**Cytochrome P450 9f3 (Cyp9f3), Drosophila melanogaster**

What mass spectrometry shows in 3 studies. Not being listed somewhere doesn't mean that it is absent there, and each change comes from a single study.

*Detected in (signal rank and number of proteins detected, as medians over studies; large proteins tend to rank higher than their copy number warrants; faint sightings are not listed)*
- prepupa  rank 4000 of 6900 (1 study)

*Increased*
- whole third instar Drosophila melanogaster larvae; heterozygous tim14 mutation vs mtDNA mutator alone: 1.8-fold (n=4)

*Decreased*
- indirect flight muscles of adult Drosophila melanogaster; salm knockdown vs wild type: 2.3-fold (n=2)

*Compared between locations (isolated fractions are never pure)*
- Drosophila melanogaster; jump muscle vs flight muscle: 1.4-fold lower (n=2)